PR domain zinc finger protein 15 (Prdm15) in Mus musculus

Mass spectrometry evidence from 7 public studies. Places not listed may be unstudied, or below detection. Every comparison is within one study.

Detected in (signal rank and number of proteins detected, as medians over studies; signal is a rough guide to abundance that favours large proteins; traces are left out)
- Th2 cells  #4200 of 7200 (1 study)
- embryonic stem cells  #4900 of 7200 (3 studies, 4700 to 5000)

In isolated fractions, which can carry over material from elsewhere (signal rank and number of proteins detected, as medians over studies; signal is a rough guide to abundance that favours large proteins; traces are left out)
- embryonic stem cells, chromatin  #2200 of 7900 (1 study)

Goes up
- CD19+ B cells sorted from lymph nodes of adult C57BL/6 mice; LPS and IL-4 (24 h) vs naive: 1.6-fold (n=3)
- B cells purified from lymph nodes of adult C57BL/6 mice; anti-CD40 + IL-4 (40 h) vs naive: 1.9-fold (n=3)
- B cells purified from lymph nodes of adult C57BL/6 mice; anti-IgM + anti-CD40 + IL-4 (40 h) vs naive: 1.9-fold (n=3)
- B cells purified from lymph nodes of adult C57BL/6 mice; anti-IgM + IL-4 (40 h) vs naive: 2.4-fold (n=3)

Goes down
- mouse embryonic fibroblasts and early iPSC colonies during reprogramming with Yamanaka factors; CYLD-deficient vs wild-type, day 3 of reprogramming: 2.6-fold (n=3)